# Streptomyces coelicolor SCO4165 – DUF1416 domain-containing protein

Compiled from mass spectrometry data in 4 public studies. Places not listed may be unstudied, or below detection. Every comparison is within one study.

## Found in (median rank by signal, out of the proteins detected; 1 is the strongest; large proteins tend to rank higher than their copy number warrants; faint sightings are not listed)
cultured cells | rank 380 of 1800 (4 studies, 100 to 820)

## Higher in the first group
strain 9H1A vs wild type — Streptomyces coelicolor colonies grown on SFM agar — 1.8× (n=3)

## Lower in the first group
65 h vs 33 h after inoculation (after vs before phosphate depletion) — mycelium of Streptomyces coelicolor M1152 from batch fermentations — 1.8× (n=3)
atrA overexpression vs empty vector, both in scbA deletion strain, 27 h — Streptomyces coelicolor A3(2) scbA deletion strains grown on solid 79NG medium — 1.7× (n=3)